## Desmocollin-1 (DSC1), Homo sapiens [Q08554]

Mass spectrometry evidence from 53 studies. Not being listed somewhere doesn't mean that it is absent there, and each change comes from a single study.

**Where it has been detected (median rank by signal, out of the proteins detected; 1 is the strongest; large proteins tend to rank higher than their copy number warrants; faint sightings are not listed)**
- skin epidermis; no. 10 of 240 (1 study)
- stratum corneum; no. 36 of 1800 (2 studies, 10 to 61)
- sweat; no. 28 of 920 (2 studies, 26 to 30)
- epidermis; no. 75 of 1000 (5 studies, 18 to 640)
- fingerprint skin; no. 18 of 57 (1 study)
- epidermis of skin equivalent; no. 290 of 3700 (1 study)
- skin; no. 220 of 1800 (16 studies, middle half 89 to 300)
- skin dermal-epidermal junction; no. 160 of 920 (1 study)
- melanoma; no. 780 of 6100 (2 studies, 440 to 1100)
- organotypic epidermis; no. 1100 of 6700 (1 study)
- outer foreskin; no. 370 of 600 (1 study)
- skin organoid epidermis; no. 1300 of 7100 (1 study)
- saliva; no. 470 of 780 (4 studies, 260 to 680)
- wound fluid; no. 460 of 750 (1 study)
- municipal wastewater influent (microbial community with Homo sapiens); no. 1700 of 9000 (1 study)
- dermal interstitial fluid; no. 730 of 1300 (1 study)
- dermis; no. 1200 of 2500 (2 studies, 980 to 1500)
- dental plaque (microbial community with Homo sapiens); no. 1300 of 2500 (1 study)
- anus; no. 1600 of 2600 (1 study)
- HGEK-16 gingival keratinocytes (Homo sapiens with Aggregatibacter aphrophilus); no. 1800 of 3300 (1 study)
- oral squamous cell carcinoma; no. 2200 of 4600 (1 study)
- melanoma tumor; no. 1800 of 2700 (1 study)
- HGEK-16 gingival keratinocytes (Homo sapiens with Aggregatibacter actinomycetemcomitans); no. 2200 of 3300 (1 study)
- head and neck squamous cell carcinoma tumor; no. 4000 of 9200 (1 study)
- keratinocytes; no. 3200 of 4900 (1 study)
- HepG2 cells; no. 4300 of 7800 (1 study)
- skin tumor; no. 4000 of 6500 (1 study)
- RKO cells; no. 4300 of 7400 (1 study)
- U-87 MG cells; no. 4400 of 7400 (1 study)
- HaCaT cells; no. 5000 of 8400 (1 study)
- HEK293 cells; no. 5200 of 8200 (1 study)

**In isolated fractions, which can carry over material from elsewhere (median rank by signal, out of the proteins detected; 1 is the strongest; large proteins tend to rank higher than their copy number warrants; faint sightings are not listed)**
- skin, amyloid fibril extract; no. 37 of 1900 (1 study)
- skin, soluble ECM extract; no. 49 of 700 (1 study)
- salivary pellicle, 3-min pellicle; no. 58 of 350 (1 study)
- keratinocytes, culture medium; no. 390 of 1600 (1 study)
- N/TERT keratinocytes, cell surface; no. 760 of 2800 (1 study)

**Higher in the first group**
- skin tape strips from adults with moderate-to-severe atopic dermatitis, abrocitinib arm; abrocitinib 4 weeks vs before treatment, lesional skin: 2.4x (n=11)

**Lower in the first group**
- laser-microdissected inner epidermis (excluding stratum corneum) of human skin biopsies; lesional vs non-lesional skin of psoriasis patients: 2x (n=8)
- laser-microdissected inner epidermis (excluding stratum corneum) of human skin biopsies; lesional psoriasis skin vs healthy control skin: 2.7x (n=8)
- full-thickness skin biopsies from leg wounds of healthy older adults; 7 days after wounding vs 1 day after wounding: 1.6x (n=14)